**Saccharomyces cerevisiae VAB2 (Biogenesis of lysosome-related organelles complex 1 subunit VAB2) [P40003]**

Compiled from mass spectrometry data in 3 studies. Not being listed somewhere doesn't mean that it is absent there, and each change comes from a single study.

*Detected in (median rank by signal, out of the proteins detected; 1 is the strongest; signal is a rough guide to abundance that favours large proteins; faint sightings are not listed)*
• cultured cells — no. 3000 of 4400 (1 study)

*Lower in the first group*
• oleate vs glucose as carbon source [whole cells of Saccharomyces cerevisiae strain BY4741]: quantified only in glucose (n=4)

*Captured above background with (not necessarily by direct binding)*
• eGFP-Atg8 pull-down vs untagged control [anti-GFP pull-downs from rapamycin-treated Saccharomyces cerevisiae cells]: 2.2x (n=4)